Drosophila melanogaster capu (Protein cappuccino) [Q24120]

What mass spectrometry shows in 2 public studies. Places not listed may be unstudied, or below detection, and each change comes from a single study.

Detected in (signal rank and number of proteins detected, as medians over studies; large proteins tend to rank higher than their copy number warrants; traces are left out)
  prepupa | no. 2300 of 6900 (1 study)
  larva | no. 2200 of 5000 (1 study)

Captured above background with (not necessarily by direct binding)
  detour:GFP pull-down vs GFP alone, in anti-GFP pull-downs from Drosophila S2 cells vs anti-GFP pull-downs from Drosophila S2 cells expressing GFP: quantified only in detour:GFP (n=3)